Sus scrofa MYH7B (myosin heavy chain 7B)

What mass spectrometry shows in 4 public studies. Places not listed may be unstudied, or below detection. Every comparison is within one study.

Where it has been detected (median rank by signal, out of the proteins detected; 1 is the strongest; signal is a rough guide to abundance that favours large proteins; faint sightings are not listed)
- longissimus dorsi muscle: #110 of 5100 (1 study)
- heart left ventricle: #170 of 3500 (1 study)
- heart: #1200 of 2400 (1 study)
- right atrium: #2700 of 5200 (1 study)
- left ventricle: #2900 of 5000 (1 study)
- right ventricle: #2900 of 5000 (1 study)

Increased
- 6 months vs 0 months old, large-body Lijiang pigs, in longissimus dorsi muscle of large-body Lijiang pigs: 2.3-fold (n=3)
- 6 months vs 0 months old, small-body Lijiang pigs, in longissimus dorsi muscle of small-body Lijiang pigs: 2.1-fold (n=3)